**Sus scrofa DDX39B (Spliceosome RNA helicase DDX39B)**

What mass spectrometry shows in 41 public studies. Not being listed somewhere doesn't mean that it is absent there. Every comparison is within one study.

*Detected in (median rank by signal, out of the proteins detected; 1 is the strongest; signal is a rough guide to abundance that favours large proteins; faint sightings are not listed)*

- endometrium  rank 160 of 5100 (1 study)
- monocyte-derived macrophages (Sus scrofa with Suid alphaherpesvirus 1)  rank 44 of 200 (1 study)
- airway leukocytes  rank 180 of 2400 (1 study)
- monocyte-derived macrophages (Sus scrofa with African swine fever virus)  rank 64 of 270 (1 study)
- adenohypophysis  rank 200 of 2600 (1 study)
- lung  rank 270 of 4200 (2 studies, 230 to 300)
- lung lower lobe  rank 260 of 3200 (1 study)
- lung upper lobe  rank 250 of 2900 (1 study)
- pancreas  rank 380 of 6500 (2 studies, 200 to 560)
- WSL cells  rank 280 of 3300 (2 studies, 220 to 340)
- jejunum (Sus scrofa domesticus with Porcine epidemic diarrhea virus)  rank 190 of 1300 (1 study)
- granulosa cells  rank 330 of 3700 (2 studies, 330 to 340)
- jejunum  rank 200 of 1300 (1 study)
- ileum  rank 330 of 3300 (1 study)
- small intestine submucosa  rank 210 of 1300 (1 study)
- longissimus dorsi muscle  rank 420 of 5100 (1 study)
- jejunum  rank 350 of 3500 (1 study)
- duodenum  rank 370 of 3500 (1 study)
- monocyte-derived macrophages  rank 100 of 270 (2 studies, 40 to 170)
- peripheral blood mononuclear cells  rank 340 of 2800 (1 study)
- stomach pylorus  rank 370 of 3000 (1 study)
- right atrium  rank 500 of 5200 (1 study)
- right ventricle  rank 500 of 5000 (1 study)
- distal colon  rank 460 of 3200 (1 study)
- left atrium  rank 590 of 5200 (1 study)
- left ventricle  rank 580 of 5000 (1 study)
- muscle satellite cells  rank 440 of 2700 (1 study)
- stomach fundus  rank 420 of 2400 (1 study)
- cecum  rank 530 of 3500 (1 study)
- heart  rank 410 of 2000 (2 studies, 400 to 410)
- kidney  rank 540 of 3300 (1 study)
- retina  rank 250 of 630 (2 studies, 220 to 280)
- WSL-R cells  rank 210 of 390 (1 study)
- cerebral cortex  rank 760 of 4600 (1 study)
- oocytes  rank 470 of 1700 (1 study)
- vocal fold  rank 460 of 1600 (1 study)
- pancreatic ductal organoids  rank 1100 of 8300 (1 study)
- skeletal muscle (thigh)  rank 510 of 1700 (1 study)
- skeletal muscle (upper arm)  rank 490 of 1600 (1 study)
- skeletal muscle  rank 610 of 2100 (3 studies, 510 to 920)
- liver  rank 830 of 3700 (2 studies, 700 to 960)
- breast  rank 640 of 2200 (1 study)
- heart left ventricle  rank 680 of 2400 (2 studies, 670 to 690)
- glomerulus  rank 510 of 1400 (1 study)
- articular cartilage  rank 330 of 520 (1 study)
- caudate nucleus  rank 1100 of 5100 (1 study)
- proximal colon  rank 910 of 3500 (1 study)
- IPEC-J2 cells  rank 730 of 2000 (1 study)
- lung  rank 1200 of 4600 (1 study)
- artery  rank 850 of 2100 (1 study)
- anterior pituitary cells  rank 1500 of 6400 (1 study)
- IPEC-J2 cells (Sus scrofa with Salmonella enterica)  rank 890 of 2100 (1 study)
- liver  rank 870 of 1500 (1 study)

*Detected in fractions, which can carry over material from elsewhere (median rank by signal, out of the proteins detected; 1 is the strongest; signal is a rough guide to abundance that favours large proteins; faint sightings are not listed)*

- small intestine, decellularized extracellular matrix  rank 170 of 730 (1 study)
- artery, decellularized extracellular matrix  rank 640 of 2400 (1 study)

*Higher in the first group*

- DMD exon 52 deletion vs wild type, younger than 1 week, in skeletal muscle of domestic pigs: 1.9x (n=4)

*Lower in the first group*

- 6 months vs 0 months old, large-body Lijiang pigs, in longissimus dorsi muscle of large-body Lijiang pigs: 2.3x (n=3)
- 6 months vs 0 months old, small-body Lijiang pigs, in longissimus dorsi muscle of small-body Lijiang pigs: 1.6x (n=3)